# hebe (GH10642p) in Drosophila melanogaster

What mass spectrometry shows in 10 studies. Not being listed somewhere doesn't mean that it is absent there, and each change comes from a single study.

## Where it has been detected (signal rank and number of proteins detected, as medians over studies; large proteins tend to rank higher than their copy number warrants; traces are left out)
  larva | rank 1300 of 5100 (2 studies, 1200 to 1400)
  whole body | rank 1200 of 3100 (3 studies, 1100 to 2000)
  female reproductive tract | rank 1100 of 1700 (1 study)
  head | rank 2600 of 5300 (3 studies, 2300 to 2700)
  prepupa | rank 3400 of 6900 (1 study)

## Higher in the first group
  fat body of third instar Drosophila melanogaster larvae; POLγ exonuclease-deficient mtDNA mutator vs tamas wild-type control: 5.2× (n=4)
  dissected guts of adult male Drosophila melanogaster; P. entomophila infection (16 h) vs uninfected: 1.6× (n=5)

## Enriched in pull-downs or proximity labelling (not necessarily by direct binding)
  anti-GFP pull-downs from salivary glands of third instar Drosophila melanogaster larvae; MIM-Emerald pull-down vs yw control pull-down: 5.2× (n=4)